Title: Mus musculus Utf1 Undifferentiated embryonic cell transcription factor 1 [Q6J1H4]

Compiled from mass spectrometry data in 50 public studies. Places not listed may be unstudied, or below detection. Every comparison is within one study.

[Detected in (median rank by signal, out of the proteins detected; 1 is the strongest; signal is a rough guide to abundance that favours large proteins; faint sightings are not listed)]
  CGR8 cells; rank 530 of 6000 (1 study)
  embryonic stem cells; rank 600 of 4900 (24 studies, middle half 380 to 1100)
  gastruloids; rank 770 of 5000 (1 study)
  pluripotent stem cells; rank 940 of 7000 (1 study)
  neural stem cells; rank 1200 of 3100 (1 study)
  blastocyst; rank 1500 of 4300 (2 studies, 740 to 2300)
  embryo; rank 2100 of 5700 (1 study)
  spermatogonia; rank 2700 of 7300 (1 study)
  retinal progenitor cells; rank 2300 of 4700 (1 study)
  CD8+ T cells; rank 4100 of 7100 (3 studies, 2700 to 5000)

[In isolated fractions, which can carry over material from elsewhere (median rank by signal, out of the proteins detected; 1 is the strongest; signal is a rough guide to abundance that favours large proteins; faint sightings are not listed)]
  embryonic stem cells, acid-extracted histones; rank 20 of 720 (2 studies, 12 to 28)
  embryonic stem cells, mitotic chromosomes; rank 54 of 3100 (1 study)
  pluripotent stem cells, chromatin; rank 94 of 5600 (1 study)
  embryonic stem cells, nucleus; rank 160 of 6700 (1 study)
  embryonic stem cells, chromatin; rank 370 of 3400 (6 studies, 240 to 610)
  stem cells, chromatin; rank 520 of 4300 (1 study)
  epiblast stem cells, chromatin; rank 700 of 4000 (1 study)
  early differentiated embryonic stem cells, chromatin; rank 780 of 4200 (1 study)
  embryonic stem cells, nuclear extract; rank 1000 of 3800 (1 study)

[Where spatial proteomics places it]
  nuclear chromatin; E14TG2a cells
  chromatin; E14TG2a cells

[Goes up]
  activated vs naive — primary B cells from mouse lymph nodes — quantified only in Activated control (n=3)
  blastocyst vs full-grown oocyte — blastocysts from C57BL/6J female x PWK/PhJ male mice, cultured in vitro from 8-cell embryos vs full-grown oocytes of C57BL/6J female mice — quantified only in Blastocyst (n=2)
  CD3/CD28 stimulation for 48 h vs not stimulated, Foxk1 knockout — CD8+ T cells from wild-type mice — quantified only in KO 48 h (n=4)
  24 h of epiblast-like cell induction vs untreated — mouse embryonic stem cells (E14TG2a) differentiated towards epiblast-like cells — 6-fold (n=4)
  48 h of epiblast-like cell induction vs untreated — mouse embryonic stem cells (E14TG2a) differentiated towards epiblast-like cells — 6.2-fold (n=4)
  72 h of epiblast-like cell induction vs untreated — mouse embryonic stem cells (E14TG2a) differentiated towards epiblast-like cells — 5.5-fold (n=4)
  serum/LIF steady state vs 2iL ground state — mouse E14Tg2a embryonic stem cells — 3.4-fold (n=3)
  epiblast-like stem cells (72 h) vs 2iL ground state — mouse E14Tg2a embryonic stem cells — 3.9-fold (n=3)
  2iL to serum/LIF for 1 day vs 2iL — mouse E14Tg2a embryonic stem cells — 3.8-fold (n=3)
  2iL to serum/LIF for 3 days vs 2iL — mouse E14Tg2a embryonic stem cells — 4-fold (n=3); this study has 5 more such comparisons
  epiblast-like cells (48 h differentiation) vs naive embryonic stem cells, both wild type — epiblast-like cells differentiated for 48 h from mouse J1 embryonic stem cells vs naive mouse J1 embryonic stem cells cultured in 2i/LIF — 2.6-fold (n=3)
  48 h vs 0 h — mouse embryonic stem cell-derived gastruloids — 1.7-fold (n=3)

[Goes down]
  FOXO inhibitor vs none, both under mTOR inhibitor for 5 days — single pre-implantation mouse embryos — 2.3-fold (n=4)
  FOXO inhibitor vs none, both with L-carnitine under mTOR inhibitor for 2 days — single pre-implantation mouse embryos — 1.9-fold (n=4)
  FOXO inhibitor vs none, both with L-carnitine under mTOR inhibitor for 5 days — single pre-implantation mouse embryos — 5.9-fold (n=5)
  4 weeks vs 1 week of age — brain of C57BL/6J mice — 1.8-fold (n=9)
  2i + LIF medium vs serum + LIF medium — chromatin purified by SPACE from 46C mouse embryonic stem cells — 7.1-fold (n=2)
  2i + LIF medium vs serum + LIF medium — 46C mouse embryonic stem cells — 5.8-fold (n=2)
  96 h vs 0 h — mouse embryonic stem cell-derived gastruloids — 3.3-fold (n=3)
  120 h vs 0 h — mouse embryonic stem cell-derived gastruloids — 5.7-fold (n=3)
  72 h vs 0 h — mouse embryonic stem cell-derived gastruloids — 2.4-fold (n=3)
  4 weeks vs 1 week of age — kidney of C57BL/6J mice — 1.7-fold (n=10)
  retinoic acid (36 h) vs untreated — in vitro cultured undifferentiated spermatogonia from mouse testis — 1.5-fold (n=3)

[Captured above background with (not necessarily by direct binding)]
  3xHA-E2F6 pull-down vs control pull-down — anti-HA pull-downs from nuclear extracts of mouse E14TG2a embryonic stem cells — 2.4-fold (n=5)
  flow-sorted mitotic chromosomes vs mitotic lysate pellet — mitotic lysate pellet of metaphase-arrested mouse E14Tg2a embryonic stem cells — 9.1-fold (n=3)
  wild-type Morc3-3xFLAG rescue pull-down vs untagged control pull-down — anti-FLAG pull-downs from crosslinked chromatin of mouse embryonic stem cells — quantified only in Morc3 wt rescue (n=3)
  TET1 pull-down from wild-type cells vs Tet1 knockout cells — anti-TET1 ChIP-MS pull-downs from mouse embryonic stem cells grown in serum plus LIF — 2.1-fold (n=3)
  EU-labelled vs no-EU control, 2 h of NANOG degradation — EU-RNA click-chemistry pull-downs from mouse embryonic stem cells — 2.7-fold (n=3)

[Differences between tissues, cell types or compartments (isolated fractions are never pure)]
  BFP-positive vs reporter-negative cells — FACS-sorted cells from mouse embryonic stem cell-derived gastruloids — 15-fold higher (n=3)

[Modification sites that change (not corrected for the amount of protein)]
  S12 phosphorylation (Q6J1H4): 24 h of epiblast-like cell induction vs untreated — mouse embryonic stem cells (E14TG2a) differentiated towards epiblast-like cells — 7.9-fold higher (n=4)
  S12 phosphorylation (Q6J1H4): 72 h of epiblast-like cell induction vs untreated — mouse embryonic stem cells (E14TG2a) differentiated towards epiblast-like cells — 5.3-fold higher (n=4)
  S12 phosphorylation (Q6J1H4): etoposide (0.5 µM, 4 h) vs untreated — mouse embryonic stem cells grown in SILAC medium — 1.9-fold lower (n=2)
  S128 phosphorylation (Q6J1H4): 24 h of epiblast-like cell induction vs untreated — mouse embryonic stem cells (E14TG2a) differentiated towards epiblast-like cells — 7.8-fold higher (n=4)
  S128 phosphorylation (Q6J1H4): 72 h of epiblast-like cell induction vs untreated — mouse embryonic stem cells (E14TG2a) differentiated towards epiblast-like cells — 6.2-fold higher (n=4)
  S128 phosphorylation (UID49329): 0.1 Gy X-rays vs unirradiated, 4 h after irradiation — mouse IB10 embryonic stem cells — 1.5-fold higher (n=6)
  S15 phosphorylation (Q6J1H4): 24 h of epiblast-like cell induction vs untreated — mouse embryonic stem cells (E14TG2a) differentiated towards epiblast-like cells — 5.9-fold higher (n=4)
  S15 phosphorylation (Q6J1H4): 72 h of epiblast-like cell induction vs untreated — mouse embryonic stem cells (E14TG2a) differentiated towards epiblast-like cells — 5.6-fold higher (n=4)
  S171 and/or S172 phosphorylation (Q6J1H4): 24 h of epiblast-like cell induction vs untreated — mouse embryonic stem cells (E14TG2a) differentiated towards epiblast-like cells — 10-fold higher (n=4)
  S171 and/or S172 phosphorylation (Q6J1H4): 72 h of epiblast-like cell induction vs untreated — mouse embryonic stem cells (E14TG2a) differentiated towards epiblast-like cells — 12-fold higher (n=4)
  S171 and/or S172 phosphorylation (Q6J1H4): cisplatin (5 µM, 4 h) vs untreated — mouse embryonic stem cells grown in SILAC medium — 1.6-fold lower (n=6)
  S171 and/or S172 phosphorylation (Q6J1H4): etoposide (0.5 µM, 4 h) vs untreated — mouse embryonic stem cells grown in SILAC medium — 9.6-fold lower (n=2)
  S174 phosphorylation (Q6J1H4): 24 h of epiblast-like cell induction vs untreated — mouse embryonic stem cells (E14TG2a) differentiated towards epiblast-like cells — 13-fold higher (n=4)
  S174 phosphorylation (Q6J1H4): 72 h of epiblast-like cell induction vs untreated — mouse embryonic stem cells (E14TG2a) differentiated towards epiblast-like cells — 16-fold higher (n=4)
  S174 phosphorylation (Q6J1H4): cisplatin (5 µM, 4 h) vs untreated — mouse embryonic stem cells grown in SILAC medium — 1.5-fold lower (n=6)
  S18 phosphorylation (Q6J1H4): 24 h of epiblast-like cell induction vs untreated — mouse embryonic stem cells (E14TG2a) differentiated towards epiblast-like cells — 6.7-fold higher (n=4)
  S18 phosphorylation (Q6J1H4): 72 h of epiblast-like cell induction vs untreated — mouse embryonic stem cells (E14TG2a) differentiated towards epiblast-like cells — 6.6-fold higher (n=4)
  S25 phosphorylation (Q6J1H4): 24 h of epiblast-like cell induction vs untreated — mouse embryonic stem cells (E14TG2a) differentiated towards epiblast-like cells — 11-fold higher (n=4)
  S25 phosphorylation (Q6J1H4): 72 h of epiblast-like cell induction vs untreated — mouse embryonic stem cells (E14TG2a) differentiated towards epiblast-like cells — 9.8-fold higher (n=4)
  S265 phosphorylation (Q6J1H4): 72 h of epiblast-like cell induction vs untreated — mouse embryonic stem cells (E14TG2a) differentiated towards epiblast-like cells — 7.1-fold higher (n=4)
  S48 phosphorylation (Q6J1H4): 24 h of epiblast-like cell induction vs untreated — mouse embryonic stem cells (E14TG2a) differentiated towards epiblast-like cells — 3.5-fold higher (n=4)
  S48 phosphorylation (Q6J1H4): 72 h of epiblast-like cell induction vs untreated — mouse embryonic stem cells (E14TG2a) differentiated towards epiblast-like cells — 3.1-fold higher (n=4)
  S48 phosphorylation (UID49342): 1 Gy X-rays vs unirradiated, 4 h after irradiation — mouse IB10 embryonic stem cells — 1.5-fold higher (n=6)
  S54 phosphorylation (Q6J1H4): 24 h of epiblast-like cell induction vs untreated — mouse embryonic stem cells (E14TG2a) differentiated towards epiblast-like cells — 4.2-fold higher (n=4)
  S54 phosphorylation (Q6J1H4): 72 h of epiblast-like cell induction vs untreated — mouse embryonic stem cells (E14TG2a) differentiated towards epiblast-like cells — 4.8-fold higher (n=4)
  S57 phosphorylation (Q6J1H4): 24 h of epiblast-like cell induction vs untreated — mouse embryonic stem cells (E14TG2a) differentiated towards epiblast-like cells — 9-fold higher (n=4)
  S57 phosphorylation (Q6J1H4): 72 h of epiblast-like cell induction vs untreated — mouse embryonic stem cells (E14TG2a) differentiated towards epiblast-like cells — 8.7-fold higher (n=4)
  S57 phosphorylation (Q6J1H4): etoposide (0.5 µM, 4 h) vs untreated — mouse embryonic stem cells grown in SILAC medium — 3-fold lower (n=2)